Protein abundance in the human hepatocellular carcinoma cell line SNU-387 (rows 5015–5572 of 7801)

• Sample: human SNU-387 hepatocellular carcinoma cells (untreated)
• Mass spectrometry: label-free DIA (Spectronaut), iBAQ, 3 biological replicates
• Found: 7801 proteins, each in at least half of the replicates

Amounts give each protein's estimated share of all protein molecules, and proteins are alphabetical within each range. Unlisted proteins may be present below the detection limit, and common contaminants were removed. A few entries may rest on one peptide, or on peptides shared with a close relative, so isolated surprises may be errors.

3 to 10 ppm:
Arf-GAP with coiled-coil, ANK repeat and PH domain-containing protein 1 (ACAP1); Adenosine deaminase (ADA); GDP-Man:Man(3)GlcNAc(2)-PP-Dol alpha-1,2-mannosyltransferase (ALG11); Amyloid-beta precursor protein (APP); BolA-like protein 1 (BOLA1); Protein Njmu-R1 (C17orf75); Calcium/calmodulin-dependent protein kinase type II subunit gamma (CAMK2G); Guided entry of tail-anchored proteins factor CAMLG (CAMLG); CDKN2AIP N-terminal-like protein (CDKN2AIPNL); Centrosomal protein of 85 kDa (CEP85); H(+)/Cl(-) exchange transporter 7 (CLCN7); Collagen alpha-1(VIII) chain (COL8A1); Protein CREG1 (CREG1); Very large A-kinase anchor protein (CRYBG3); Macrophage colony-stimulating factor 1 (CSF1); Casein kinase I isoform gamma-3 (CSNK1G3); CBP80/20-dependent translation initiation factor (CTIF); Alpha-catulin (CTNNAL1); Death domain-associated protein 6 (DAXX); Probable ATP-dependent RNA helicase DDX49 (DDX49); ATP-dependent RNA helicase DHX33 (DHX33); Probable ATP-dependent RNA helicase DHX35 (DHX35); Probable ATP-dependent RNA helicase DHX37 (DHX37); Dystrobrevin alpha (DTNA); Polycomb protein EED (EED); Elongator complex protein 4 (ELP4); Coagulation factor XIII A chain (F13A1); 40-kDa huntingtin-associated protein (F8A1); Protein FAM168A (FAM168A).
F-BAR and double SH3 domains protein 2 (FCHSD2); Polypeptide N-acetylgalactosaminyltransferase 4 (GALNT4); Galactose-1-phosphate uridylyltransferase (GALT); Glucose-fructose oxidoreductase domain-containing protein 1 (GFOD1); Integral membrane protein GPR180 (GPR180); Glutathione peroxidase 7 (GPX7); General transcription factor IIH subunit 5 (GTF2H5); HAUS augmin-like complex subunit 8 (HAUS8); Homogentisate 1,2-dioxygenase (HGD); HIG1 domain family member 2A, mitochondrial (HIGD2A); HLA class I histocompatibility antigen, alpha chain G (HLA-G); Inositol polyphosphate-4-phosphatase type I A (INPP4A); Inositol polyphosphate 5-phosphatase K (INPP5K); Insulin-like peptide INSL6 (INSL6); Importin-8 (IPO8); Insulin receptor substrate 1 (IRS1); Lysophospholipid acyltransferase LPCAT4 (LPCAT4); Lipopolysaccharide-responsive and beige-like anchor protein (LRBA); Leucine-rich repeat and calponin homology domain-containing protein 1 (LRCH1); E3 ubiquitin-protein ligase LRSAM1 (LRSAM1); Melanoma-associated antigen D1 (MAGED1); Dual specificity mitogen-activated protein kinase kinase 6 (MAP2K6); Mitogen-activated protein kinase 10 (MAPK10); GATOR2 complex protein MIOS (MIOS); Mitochondrial pyruvate carrier 1 (MPC1); M-phase phosphoprotein 8 (MPHOSPH8); Large ribosomal subunit protein mL42 (MRPL42); Myocardin-related transcription factor A (MRTFA); Unconventional myosin-Va (MYO5A).
Alpha-N-acetylglucosaminidase (NAGLU); Neurochondrin (NCDN); NCK-interacting protein with SH3 domain (NCKIPSD); Nuclear envelope integral membrane protein 1 (NEMP1); Nuclear factor related to kappa-B-binding protein (NFRKB); Nuclear receptor-binding factor 2 (NRBF2); OTU domain-containing protein 5 (OTUD5); Protein PALS1 (PALS1); Protein mono-ADP-ribosyltransferase PARP9 (PARP9); Phosphatidylinositol 4-phosphate 3-kinase C2 domain-containing subunit alpha (PIK3C2A); Protein PIMREG (PIMREG); Phosphatidylinositol 5-phosphate 4-kinase type-2 beta (PIP4K2B); Lysosomal phospholipase A and acyltransferase (PLA2G15); 1-phosphatidylinositol 4,5-bisphosphate phosphodiesterase delta-3 (PLCD3); Pleckstrin homology domain-containing family A member 1 (PLEKHA1); Protein phosphatase PTC7 homolog (PPTC7); Proteasome activator complex subunit 4 (PSME4); Glutamyl-tRNA(Gln) amidotransferase subunit A, mitochondrial (QRSL1); Ran guanine nucleotide release factor (RANGRF); MHC class II regulatory factor RFX1 (RFX1); Serine/threonine-protein kinase RIO2 (RIOK2); Retrotransposon Gag-like protein 8A (RTL8A); Myotubularin-related protein 5 (SBF1); Signal peptidase complex catalytic subunit SEC11C (SEC11C); Solute carrier family 25 member 32 (SLC25A32); Zinc transporter 6 (SLC30A6); Sodium/hydrogen exchanger 7 (SLC9A7); Snurportin-1 (SNUPN); Protein sprouty homolog 4 (SPRY4).
Protein SYS1 homolog (SYS1); Transcriptional adapter 2-beta (TADA2B); TATA-binding protein-associated factor 2N (TAF15); Transport and Golgi organization protein 2 homolog (TANGO2); TBC1 domain family member 24 (TBC1D24); Transmembrane protein 177 (TMEM177); Transmembrane protein 179B (TMEM179B); tRNA selenocysteine 1-associated protein 1 (TRNAU1AP); Tuberin (TSC2); Testis-specific Y-encoded-like protein 1 (TSPYL1); Transcription termination factor 2 (TTF2); Ubiquitin-like modifier-activating enzyme 7 (UBA7); NEDD8-conjugating enzyme UBE2F (UBE2F); Uridine-cytidine kinase-like 1 (UCKL1); Syndetin (VPS50); von Willebrand factor A domain-containing protein 8 (VWA8); WW domain-containing adapter protein with coiled-coil (WAC); YEATS domain-containing protein 4 (YEATS4); Protein yippee-like 5 (YPEL5); Zinc finger CCHC domain-containing protein 10 (ZCCHC10); Zinc finger matrin-type protein 2 (ZMAT2).

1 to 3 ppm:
ATP-binding cassette sub-family B member 10, mitochondrial (ABCB10); Peroxisomal acyl-coenzyme A oxidase 3 (ACOX3); Medium-chain acyl-CoA ligase ACSF2, mitochondrial (ACSF2); Activin receptor type-1 (ACVR1); Actin filament-associated protein 1 (AFAP1); Aftiphilin (AFTPH); Arf-GAP with GTPase, ANK repeat and PH domain-containing protein 3 (AGAP3); Agrin (AGRN); LIM domain-containing protein ajuba (AJUBA); A-kinase anchor protein 13 (AKAP13); Cytosolic 10-formyltetrahydrofolate dehydrogenase (ALDH1L1); Alpha-ketoglutarate-dependent dioxygenase alkB homolog 3 (ALKBH3); Amphoterin-induced protein 2 (AMIGO2); Angiomotin-like protein 1 (AMOTL1); Anaphase-promoting complex subunit 10 (ANAPC10); Anaphase-promoting complex subunit 2 (ANAPC2); Angiopoietin-related protein 4 (ANGPTL4); Ankyrin repeat and SAM domain-containing protein 1A (ANKS1A); Anthrax toxin receptor 1 (ANTXR1); AP-3 complex subunit sigma-2 (AP3S2); Gamma-secretase subunit APH-1A (APH1A); Amyloid beta precursor like protein 2 (APLP2); Brefeldin A-inhibited guanine nucleotide-exchange protein 2 (ARFGEF2); Rho GTPase-activating protein 31 (ARHGAP31); Rho GTPase-activating protein 5 (ARHGAP5); Rho guanine nucleotide exchange factor 11 (ARHGEF11).
AT-rich interactive domain-containing protein 1B (ARID1B); Protein ARK2N (ARK2N); Arylsulfatase B (ARSB); Protein ARV1 (ARV1); Cyclic AMP-dependent transcription factor ATF-6 alpha (ATF6); Transcriptional regulator ATRX (ATRX); Ataxin-1 (ATXN1); Late secretory pathway protein AVL9 homolog (AVL9); Bcl-2 homologous antagonist/killer (BAK1); Brain acid soluble protein 1 (BASP1); BBSome complex member BBS1 (BBS1); B-cell lymphoma 3 protein (BCL3); Baculoviral IAP repeat-containing protein 5 (BIRC5); Dual E2 ubiquitin-conjugating enzyme/E3 ubiquitin-protein ligase BIRC6 (BIRC6); RecQ-like DNA helicase BLM (BLM); Biorientation of chromosomes in cell division protein 1-like 1 (BOD1L1); BRCA1-associated protein (BRAP); TATA-binding protein-associated factor 172 (BTAF1); BUD13 homolog (BUD13); UPF0235 protein C15orf40 (C15orf40); Uncharacterized protein C1orf122 (C1orf122); C4b-binding protein alpha chain (C4BPA); Uncharacterized protein C6orf47 (C6orf47); UPF0415 protein C7orf25 (C7orf25); Cell adhesion molecule 3 (CADM3); Calcium-dependent secretion activator 2 (CADPS2).
Calcium-binding and coiled-coil domain-containing protein 1 (CALCOCO1); Calmodulin-regulated spectrin-associated protein 2 (CAMSAP2); Carnosine N-methyltransferase (CARNMT1); Caskin-2 (CASKIN2); Caspase-2 (CASP2); Cytosolic arginine sensor for mTORC1 subunit 2 (CASTOR2); Coiled-coil domain-containing protein 167 (CCDC167); Thyroid transcription factor 1-associated protein 26 (CCDC59); Coiled-coil domain-containing protein 97 (CCDC97); G2/mitotic-specific cyclin-B2 (CCNB2); Cell cycle progression protein 1 (CCPG1); Complement decay-accelerating factor (CD55); CD70 antigen (CD70); CD82 antigen (CD82); Codanin-1 (CDAN1); Cell division cycle 7-related protein kinase (CDC7); Cyclin-dependent kinase 17 (CDK17); Chromodomain Y-like protein (CDYL); Centromere protein C (CENPC); Centromere protein F (CENPF); Centrosomal protein of 170 kDa protein B (CEP170B); Centrosomal protein of 97 kDa (CEP97); Cilia- and flagella-associated protein 36 (CFAP36); Cilia- and flagella-associated protein 410 (CFAP410); Chromatin assembly factor 1 subunit A (CHAF1A); Chromodomain-helicase-DNA-binding protein 8 (CHD8).
N-chimaerin (CHN1); Cholinephosphotransferase 1 (CHPT1); Protein Churchill (CHURC1); Cytosolic iron-sulfur assembly component 3 (CIAO3); Protein capicua homolog (CIC); Corepressor interacting with RBPJ 1 (CIR1); Cip1-interacting zinc finger protein (CIZ1); Calmin (CLMN); Citramalyl-CoA lyase, mitochondrial (CLYBL); CKLF-like MARVEL transmembrane domain-containing protein 3 (CMTM3); CCR4-NOT transcription complex subunit 10 (CNOT10); CCR4-NOT transcription complex subunit 11 (CNOT11); CCR4-NOT transcription complex subunit 7 (CNOT7); Contactin-associated protein 1 (CNTNAP1); Collagen alpha-5(VI) chain (COL6A5); Ubiquinone biosynthesis O-methyltransferase, mitochondrial (COQ3); Atypical kinase COQ8B, mitochondrial (COQ8B); Ubiquinone biosynthesis protein COQ9, mitochondrial (COQ9); Cytochrome c oxidase assembly protein COX11, mitochondrial (COX11); Carboxypeptidase A4 (CPA4); Carboxypeptidase B2 (CPB2); Ceramide-1-phosphate transfer protein (CPTP); DNA-directed RNA polymerase III subunit RPC9 (CRCP); CREB-binding protein (CREBBP); Rootletin (CROCC); Alpha-crystallin B chain (CRYAB).
Di-N-acetylchitobiase (CTBS); Cathepsin F (CTSF); CUE domain-containing protein 2 (CUEDC2); Cullin-7 (CUL7); CXXC-type zinc finger protein 1 (CXXC1); Cytochrome b5 reductase 4 (CYB5R4); Cytohesin-2 (CYTH2); DDB1- and CUL4-associated factor 8 (DCAF8); mRNA-decapping enzyme 1A (DCP1A); DET1- and DDB1-associated protein 1 (DDA1); Polyprenol dehydrogenase (DHRSX); Putative pre-mRNA-splicing factor ATP-dependent RNA helicase DHX32 (DHX32); DnaJ homolog subfamily A member 4 (DNAJA4); DnaJ homolog subfamily B member 14 (DNAJB14); DnaJ homolog subfamily C member 16 (DNAJC16); DNL-type zinc finger protein (DNLZ); Dedicator of cytokinesis protein 5 (DOCK5); Protein DPCD (DPCD); Denticleless protein homolog (DTL); tRNA-uridine aminocarboxypropyltransferase 2 (DTWD2); Cilium assembly protein DZIP1 (DZIP1); Nondiscriminating glutamyl-tRNA synthetase EARS2, mitochondrial (EARS2); Protein ECT2 (ECT2); ER degradation-enhancing alpha-mannosidase-like protein 3 (EDEM3); EEF1A lysine methyltransferase 2 (EEF1AKMT2); Ephrin-B2 (EFNB2).
eIF-2-alpha kinase GCN2 (EIF2AK4); Eukaryotic translation initiation factor 4E transporter (EIF4ENIF1); Engulfment and cell motility protein 1 (ELMO1); Ectonucleoside triphosphate diphosphohydrolase 6 (ENTPD6); E1A-binding protein p400 (EP400); Epsin-2 (EPN2); Epsin-3 (EPN3); General transcription and DNA repair factor IIH helicase/translocase subunit XPB (ERCC3); ERBB receptor feedback inhibitor 1 (ERRFI1); ESF1 homolog (ESF1); Espin (ESPN); ETS translocation variant 3 (ETV3); Protein phosphatase EYA3 (EYA3); Membrane protein FAM174A (FAM174A); Protein FAM219A (FAM219A); Protein FAM83D (FAM83D); Protein FAM83H (FAM83H); Protein FAM8A1 (FAM8A1); Protein FAM98C (FAM98C); FAST kinase domain-containing protein 5, mitochondrial (FASTKD5); Filamin-binding LIM protein 1 (FBLIM1); F-box/LRR-repeat protein 12 (FBXL12); Tyrosine-protein kinase Fer (FER); Fermitin family homolog 3 (FERMT3); Fibroblast growth factor 2 (FGF2); Acidic fibroblast growth factor intracellular-binding protein (FIBP).
Ribitol 5-phosphate transferase FKRP (FKRP); Forkhead box protein P1 (FOXP1); Protein furry homolog-like (FRYL); N-acetylgalactosamine-6-sulfatase (GALNS); Glutamyl-tRNA(Gln) amidotransferase subunit B, mitochondrial (GATB); Gem-associated protein 4 (GEMIN4); Guided entry of tail-anchored proteins factor 1 (GET1); Glutathione hydrolase 7 (GGT7); Zinc finger protein GLI2 (GLI2); Glioma pathogenesis-related protein 1 (GLIPR1); GMP reductase 1 (GMPR); Guanine nucleotide-binding protein subunit beta-like protein 1 (GNB1L); Glycerol-3-phosphate acyltransferase 3 (GPAT3); G patch domain-containing protein 8 (GPATCH8); GPN-loop GTPase 3 (GPN3); HAUS augmin-like complex subunit 1 (HAUS1); HAUS augmin-like complex subunit 2 (HAUS2); Host cell factor 2 (HCFC2); Histone deacetylase 4 (HDAC4); Guanosine-3',5'-bis(diphosphate) 3'-pyrophosphohydrolase MESH1 (HDDC3); HEAT repeat-containing protein 6 (HEATR6); Serine protease HTRA3 (HTRA3); Interferon-related developmental regulator 1 (IFRD1); Phosphatidylinositide phosphatase SAC2 (INPP5F); Integrator complex subunit 1 (INTS1); Integrator complex subunit 3 (INTS3).
Integrator complex subunit 4 (INTS4); Integrator complex subunit 5 (INTS5); Importin-13 (IPO13); Iron-responsive element-binding protein 2 (IREB2); Integrin alpha-E (ITGAE); Inositol 1,4,5-trisphosphate-gated calcium channel ITPR2 (ITPR2); Junctophilin-2 (JPH2); Histone acetyltransferase KAT7 (KAT7); BTB/POZ domain-containing protein KCTD1 (KCTD1); Lysine-specific demethylase 5A (KDM5A); Lysine-specific demethylase 5C (KDM5C); Uncharacterized protein KIAA0930 (KIAA0930); Kinesin-like protein KIF15 (KIF15); Kinesin-like protein KIF20A (KIF20A); Putative uncharacterized protein KIRREL3-AS3 (KIRREL3-AS3); Kinetochore-associated protein 1 (KNTC1); Krev interaction trapped protein 1 (KRIT1); Kynurenine--oxoglutarate transaminase 1 (KYAT1); Laminin subunit beta-2 (LAMB2); Laminin subunit beta-3 (LAMB3); LIM domain-binding protein 1 (LDB1); Lysosomal acid lipase/cholesteryl ester hydrolase (LIPA); Lysophospholipid acyltransferase 5 (LPCAT3); Phosphatidate phosphatase LPIN3 (LPIN3); DISP complex protein LRCH3 (LRCH3); Volume-regulated anion channel subunit LRRC8A (LRRC8A).
LysM and putative peptidoglycan-binding domain-containing protein 3 (LYSMD3); Leucine-zipper-like transcriptional regulator 1 (LZTR1); E3 ubiquitin-protein transferase MAEA (MAEA); Protein MANBAL (MANBAL); Dual specificity mitogen-activated protein kinase kinase 7 (MAP2K7); Mitogen-activated protein kinase 8 (MAPK8); Microtubule-associated protein tau (MAPT); MARCKS-related protein (MARCKSL1); Germinal-center associated nuclear protein (MCM3AP); Mediator of RNA polymerase II transcription subunit 1 (MED1); Mediator of RNA polymerase II transcription subunit 11 (MED11); Mediator of RNA polymerase II transcription subunit 16 (MED16); Mediator of RNA polymerase II transcription subunit 18 (MED18); Mediator of RNA polymerase II transcription subunit 31 (MED31); Hepatocyte growth factor receptor (MET); tRNA N(3)-cytidine methyltransferase METTL2A (METTL2A); Protein-L-histidine N-pros-methyltransferase (METTL9); Lactadherin (MFGE8); Calcium uptake protein 1, mitochondrial (MICU1); Mitotic deacetylase-associated SANT domain protein (MIDEAS); Misshapen-like kinase 1 (MINK1); MIT domain-containing protein 1 (MITD1); Muskelin (MKLN1); DNA mismatch repair protein Mlh1 (MLH1); Multiple PDZ domain protein (MPDZ); Methylsterol monooxygenase 1 (MSMO1).
Cytochrome c oxidase subunit 3 (MT-CO3); NADH-ubiquinone oxidoreductase chain 1 (MT-ND1); Mitochondrial ribosome-associated GTPase 2 (MTG2); Mitochondrial ubiquitin ligase activator of NFKB 1 (MUL1); N-alpha-acetyltransferase 40 (NAA40); NAD kinase (NADK); N-acylneuraminate-9-phosphatase (NANP); Condensin-2 complex subunit G2 (NCAPG2); Nuclear receptor corepressor 1 (NCOR1); Arginine-hydroxylase NDUFAF5, mitochondrial (NDUFAF5); E3 ubiquitin-protein ligase NEDD4-like (NEDD4L); Serine/threonine-protein kinase Nek10 (NEK10); Nucleolus and neural progenitor protein (NEPRO); Neurofibromin (NF1); Magnesium transporter NIPA1 (NIPA1); Nipped-B-like protein (NIPBL); NF-kappa-B inhibitor-interacting Ras-like protein 2 (NKIRAS2); Nucleolar protein 4-like (NOL4L); E3 SUMO-protein ligase NSE2 (NSMCE2); Non-structural maintenance of chromosomes element 3 homolog (NSMCE3); Non-structural maintenance of chromosomes element 4 homolog A (NSMCE4A); 7-methylguanosine phosphate-specific 5'-nucleotidase (NT5C3B); 5'-nucleotidase domain-containing protein 2 (NT5DC2); Endonuclease III-like protein 1 (NTHL1); 2-oxoglutarate and iron-dependent oxygenase domain-containing protein 3 (OGFOD3); Origin recognition complex subunit 3 (ORC3).
Oxysterol-binding protein-related protein 11 (OSBPL11); tRNA N6-adenosine threonylcarbamoyltransferase, mitochondrial (OSGEPL1); Oxidative stress-induced growth inhibitor 1 (OSGIN1); OTU domain-containing protein 4 (OTUD4); Oxidoreductase NAD-binding domain-containing protein 1 (OXNAD1); Endoplasmic reticulum protein SC65 (P3H4); Partitioning defective 6 homolog beta (PARD6B); Presenilin-associated rhomboid-like protein, mitochondrial (PARL); Protein polybromo-1 (PBRM1); Pre-mRNA cleavage complex 2 protein Pcf11 (PCF11); cGMP-specific 3',5'-cyclic phosphodiesterase (PDE5A); All trans-polyprenyl-diphosphate synthase PDSS2 (PDSS2); PDZ domain-containing protein 8 (PDZD8); Peroxisomal membrane protein PEX16 (PEX16); Peroxisomal targeting signal 1 receptor (PEX5); Geranylgeranyl transferase type-1 subunit beta (PGGT1B); Pyroglutamyl-peptidase 1 (PGPEP1); CDP-diacylglycerol--glycerol-3-phosphate 3-phosphatidyltransferase, mitochondrial (PGS1); PHD finger protein 14 (PHF14); PHD finger protein 3 (PHF3); Phosphorylase b kinase regulatory subunit alpha, liver isoform (PHKA2); Phytanoyl-CoA dioxygenase, peroxisomal (PHYH); 5-phosphohydroxy-L-lysine phospho-lyase (PHYKPL); Phosphatidylinositol 4,5-bisphosphate 3-kinase catalytic subunit alpha isoform (PIK3CA); PIN2/TERF1-interacting telomerase inhibitor 1 (PINX1); Type 1 phosphatidylinositol 4,5-bisphosphate 4-phosphatase (PIP4P1).
Phosphatidylinositol 4-phosphate 5-kinase type-1 alpha (PIP5K1A); Plakophilin-3 (PKP3); Pleckstrin homology domain-containing family A member 2 (PLEKHA2); Putative postmeiotic segregation increased 2-like protein 11 (PMS2P11); Arginine/serine-rich protein PNISR (PNISR); DNA-directed RNA polymerase II subunit GRINL1A (POLR2M); Protein O-linked-mannose beta-1,2-N-acetylglucosaminyltransferase 1 (POMGNT1); Putative beta-actin-like protein 3 (POTEKP); Protein phosphatase 1 regulatory subunit 12B (PPP1R12B); Serine/threonine-protein phosphatase 2A 56 kDa regulatory subunit beta isoform (PPP2R5B); Protein prune homolog 2 (PRUNE2); Phosphatidylserine synthase 2 (PTDSS2); Phosphatidylinositol 3,4,5-trisphosphate 3-phosphatase and dual-specificity protein phosphatase PTEN (PTEN); Prostaglandin reductase 3 (PTGR3); Receptor-type tyrosine-protein phosphatase eta (PTPRJ); PX domain-containing protein kinase-like protein (PXK); Pygopus homolog 2 (PYGO2); Queuine tRNA-ribosyltransferase accessory subunit 2 (QTRT2); Ras-related protein Rab-3B (RAB3B); Retinoic acid-induced protein 1 (RAI1); Ras-specific guanine nucleotide-releasing factor RalGPS2 (RALGPS2); Ras-related protein Rap-2a (RAP2A); Ras GTPase-activating protein 2 (RASA2); Ras association domain-containing protein 4 (RASSF4); Retinoblastoma-associated protein (RB1); E3 ubiquitin-protein ligase RBBP6 (RBBP6).
RNA-binding protein 47 (RBM47); RNA-binding protein 6 (RBM6); RNA exonuclease 4 (REXO4); Man(5)GlcNAc(2)-PP-dolichol translocation protein RFT1 (RFT1); Rhomboid-related protein 4 (RHBDD1); Rapamycin-insensitive companion of mTOR (RICTOR); Antiviral innate immune response receptor RIG-I (RIGI); RILP-like protein 1 (RILPL1); Regulator of MON1-CCZ1 complex (RMC1); RecQ-mediated genome instability protein 2 (RMI2); E3 ubiquitin-protein transferase RMND5A (RMND5A); Ribonuclease T2 (RNASET2); E3 ubiquitin-protein ligase RNF220 (RNF220); E3 ubiquitin-protein ligase RNF31 (RNF31); RING-box protein 2 (RNF7); Putative RNA polymerase II subunit B1 CTD phosphatase RPAP2 (RPAP2); Ribosome production factor 1 (RPF1); Regulatory-associated protein of mTOR (RPTOR); GTP-binding protein RAD (RRAD); Lysine-specific demethylase 9 (RSBN1); Retinoic acid receptor RXR-beta (RXRB); RING1 and YY1-binding protein (RYBP); Protein SAAL1 (SAAL1); Sterile alpha motif domain-containing protein 1 (SAMD1); Protein Smaug homolog 2 (SAMD4B); Sterile alpha motif domain-containing protein 9-like (SAMD9L).
SR-related and CTD-associated factor 4 (SCAF4); Sec1 family domain-containing protein 2 (SCFD2); Protein SDA1 homolog (SDAD1); SEC14-like protein 2 (SEC14L2); Vesicle-trafficking protein SEC22a (SEC22A); Selenoprotein N (SELENON); Protein adenylyltransferase SelO, mitochondrial (SELENOO); Septin-6 (SEPTIN6); Alpha-1-antichymotrypsin (SERPINA3); Sideroflexin-2 (SFXN2); Histone RNA hairpin-binding protein (SLBP); Mitochondrial glutathione transporter SLC25A40 (SLC25A40); Mitochondrial outer membrane protein SLC25A46 (SLC25A46); Proton-coupled zinc antiporter SLC30A9, mitochondrial (SLC30A9); Solute carrier family 35 member F6 (SLC35F6); Choline transporter-like protein 2 (SLC44A2); Anion exchange protein 2 (SLC4A2); Probable RNA polymerase II nuclear localization protein SLC7A6OS (SLC7A6OS); Sodium/hydrogen exchanger 6 (SLC9A6); Schlafen family member 5 (SLFN5); Mothers against decapentaplegic homolog 5 (SMAD5); SWI/SNF-related matrix-associated actin-dependent regulator of chromatin subfamily A-like protein 1 (SMARCAL1); SWI/SNF-related matrix-associated actin-dependent regulator of chromatin subfamily D member 3 (SMARCD3); Small integral membrane protein 12 (SMIM12); Sphingomyelin phosphodiesterase (SMPD1); Histone-lysine N-methyltransferase SMYD3 (SMYD3).
Sorting nexin-11 (SNX11); Sorting nexin-24 (SNX24); Son of sevenless homolog 1 (SOS1); Spermatogenesis-associated serine-rich protein 2 (SPATS2); Maspardin (SPG21); Kunitz-type protease inhibitor 2 (SPINT2); Protein sprouty homolog 2 (SPRY2); Serine palmitoyltransferase 2 (SPTLC2); Protein SPT2 homolog (SPTY2D1); AMSH-like protease (STAMBPL1); StAR-related lipid transfer protein 13 (STARD13); Stanniocalcin-2 (STC2); Stimulator of interferon genes protein (STING1); Serine/threonine-protein kinase 17B (STK17B); Serine/threonine-protein kinase 25 (STK25); Sin3 histone deacetylase corepressor complex component SDS3 (SUDS3); STAGA complex 65 subunit gamma (SUPT7L); Transcription initiation factor TFIID subunit 12 (TAF12); Transcription initiation factor TFIID subunit 5 (TAF5); Serine/threonine-protein kinase TAO2 (TAOK2); TATA-box-binding protein (TBP); Transcription elongation factor A protein-like 1 (TCEAL1); Terminal nucleotidyltransferase 4B (TENT4B); Testis-expressed protein 2 (TEX2); Testis-expressed protein 30 (TEX30); Transcription factor Dp-1 (TFDP1).
Mitochondrial import inner membrane translocase subunit Tim17-B (TIMM17B); Mitochondrial import inner membrane translocase subunit Tim21 (TIMM21); Talin-2 (TLN2); Translation machinery-associated protein 16 (TMA16); Transmembrane and coiled-coil domain-containing protein 3 (TMCO3); Transmembrane protein 181 (TMEM181); Mechanosensitive cation channel TMEM63B (TMEM63B); DGAT1/2-independent enzyme synthesizing storage lipids (TMEM68); Transmembrane protein with metallophosphoesterase domain (TMPPE); Tensin-2 (TNS2); TOX high mobility group box family member 3 (TOX3); Taperin (TPRN); TraB domain-containing protein (TRABD); Trafficking protein particle complex subunit 13 (TRAPPC13); Tripartite motif-containing protein 3 (TRIM3); E3 ubiquitin-protein ligase TRIM33 (TRIM33); E3 ubiquitin-protein ligase TRIM4 (TRIM4); tRNA (guanine(27)-N(2))-dimethyltransferase (TRMT1L); tRNA (uracil-5-)-methyltransferase homolog A (TRMT2A); tRNA 2'-phosphotransferase 1 (TRPT1); 18S rRNA aminocarboxypropyltransferase (TSR3); Tetratricopeptide repeat protein 13 (TTC13); Tetratricopeptide repeat protein 19, mitochondrial (TTC19); TELO2-interacting protein 2 (TTI2); Tubulin--tyrosine ligase (TTL); Terminal uridylyltransferase 7 (TUT7).
Thioredoxin reductase 2, mitochondrial (TXNRD2); Non-receptor tyrosine-protein kinase TYK2 (TYK2); Ubiquitin-conjugating enzyme E2 D3 (UBE2D3); E3 ubiquitin-protein ligase UBR5 (UBR5); Ceramide glucosyltransferase (UGCG); UBAP1-MVB12-associated (UMA)-domain containing protein 1 (UMAD1); Protein unc-13 homolog B (UNC13B); Protein unc-13 homolog D (UNC13D); Protein unc-93 homolog B1 (UNC93B1); RING finger protein unkempt homolog (UNK); Uracil phosphoribosyltransferase homolog (UPRT); Ubiquitin carboxyl-terminal hydrolase 13 (USP13); Ubiquitin carboxyl-terminal hydrolase 28 (USP28); Ubiquitin carboxyl-terminal hydrolase 4 (USP4); Small subunit processome component 20 homolog (UTP20); U3 small nucleolar RNA-associated protein 6 homolog (UTP6); Wings apart-like protein homolog (WAPL); Actin-binding protein WASF1 (WASF1); tRNA (34-2'-O)-methyltransferase regulator WDR6 (WDR6); WD repeat-containing protein 75 (WDR75); WD repeat-containing protein 76 (WDR76); Exportin-4 (XPO4); Xyloside xylosyltransferase 1 (XXYLT1); Zinc finger CCCH domain-containing protein 13 (ZC3H13); Zinc finger CCHC-type and RNA-binding motif-containing protein 1 (ZCRB1); Palmitoyltransferase ZDHHC13 (ZDHHC13).
Palmitoyltransferase ZDHHC5 (ZDHHC5); AN1-type zinc finger protein 6 (ZFAND6); E3 ubiquitin-protein ligase ZFP91 (ZFP91); Zinc fingers and homeoboxes protein 2 (ZHX2); MYND-type zinc finger-containing chromatin reader ZMYND8 (ZMYND8); Zinc finger protein 281 (ZNF281); Zinc finger protein 292 (ZNF292); E3 SUMO-protein ligase ZNF451 (ZNF451).